## H671_1g2886 High mobility group protein B1, Cricetulus griseus [G3IID6]

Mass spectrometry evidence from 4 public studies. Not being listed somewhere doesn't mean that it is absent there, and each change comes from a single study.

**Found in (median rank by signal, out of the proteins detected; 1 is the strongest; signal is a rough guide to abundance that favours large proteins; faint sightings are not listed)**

* CHO-K1 cells; rank 120 of 820 (2 studies, 13 to 230)
* CHO cells; rank 150 of 1100 (1 study)

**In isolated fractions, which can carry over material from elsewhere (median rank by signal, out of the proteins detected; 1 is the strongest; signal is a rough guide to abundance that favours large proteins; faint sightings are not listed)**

* CHO-K1 cells, extracellular vesicles; rank 36 of 280 (1 study)
* CHO cells, subcellular fractions pooled; rank 400 of 4600 (1 study)

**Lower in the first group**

* late death phase vs logarithmic phase, in CHO-K1 suspension cells from bioreactor cultures: 4.9-fold (n=2)

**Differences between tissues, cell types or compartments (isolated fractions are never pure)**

* small extracellular vesicles vs microvesicles, logarithmic phase, in Cricetulus griseus CHO-K1 cells: 6.7-fold higher (n=2)